Title: Saccharomyces cerevisiae Importin subunit alpha (SRP1)

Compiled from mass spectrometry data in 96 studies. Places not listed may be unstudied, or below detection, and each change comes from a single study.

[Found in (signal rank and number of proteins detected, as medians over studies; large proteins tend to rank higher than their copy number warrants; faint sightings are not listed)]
- meiotic cells — #430 of 2600 (1 study)
- cultured cells — #550 of 3000 (85 studies, middle half 450 to 690)
- colonies — #670 of 2500 (1 study)

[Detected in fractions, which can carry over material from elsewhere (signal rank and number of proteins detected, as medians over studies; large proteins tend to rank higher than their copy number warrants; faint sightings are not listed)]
- cultured cells, 6,000 g pellet — #490 of 4000 (1 study)
- cultured cells, 1,000 g pellet — #560 of 3900 (1 study)
- cultured cells, soluble fraction — #470 of 2700 (3 studies, 360 to 590)
- cultured cells, crude membranes — #540 of 3500 (1 study)
- cultured cells, carbonate-washed membranes — #500 of 2900 (1 study)
- cultured cells, insoluble fraction — #560 of 3000 (2 studies, 450 to 680)
- cultured cells, nucleus — #600 of 3400 (2 studies, 570 to 620)
- cultured cells, 3,000 g pellet — #650 of 3900 (1 study)
- cultured cells, cytosol — #590 of 2600 (1 study)
- cultured cells, chromatin — #940 of 4300 (2 studies, 810 to 1100)
- cultured cells, 12,000 g pellet — #880 of 3600 (1 study)
- cultured cells, 24,000 g pellet — #960 of 3400 (1 study)

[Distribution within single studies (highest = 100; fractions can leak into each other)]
- fractions of cultured cells: 50 kDa filter retentate 100, 30 kDa filter retentate 7, 100 kDa filter retentate 4
- fractions of cultured cells: 6,000 g pellet 100, 1,000 g pellet 90, 3,000 g pellet 84, cytosol 55, down to 78,000 g pellet 22

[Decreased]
- nitrogen limitation (C/N 50) vs carbon limitation — Saccharomyces cerevisiae chemostat cultures at dilution rate 0.2 per hour — 1.3-fold (n=2)
- prior heat shock vs no heat shock, 1 h glucose starvation — haploid Saccharomyces cerevisiae cells grown in SCD medium — 1.5-fold (n=4)

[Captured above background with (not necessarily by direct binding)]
- GFP-Sgt1 pull-down vs GFP alone, at 30 °C — anti-GFP pull-downs from Saccharomyces cerevisiae cells expressing GFP or GFP-Sgt1 — 3-fold (n=4)
- GFP-Sgt1 pull-down vs GFP alone, after heat shock at 42 °C for 30 min — anti-GFP pull-downs from Saccharomyces cerevisiae cells expressing GFP or GFP-Sgt1 — 2.9-fold (n=4)

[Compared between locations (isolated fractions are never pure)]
- pellet vs supernatant fraction, unstressed — high-speed sedimentation fractions of cross-linked lysate of Saccharomyces cerevisiae cells expressing Myc-tagged Tpk3 — 1.7-fold higher (n=3)

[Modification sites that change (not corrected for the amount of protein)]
- S10 phosphorylation (Q02821): nitrogen starvation vs exponential growth, wild type — Saccharomyces cerevisiae wild-type cells grown in synthetic dextrose complete medium — 1.9-fold lower (n=6)
- T38 phosphorylation (Q02821): starvation vs exponential growth — Saccharomyces cerevisiae BY4741 cells — 7.5-fold higher (n=2)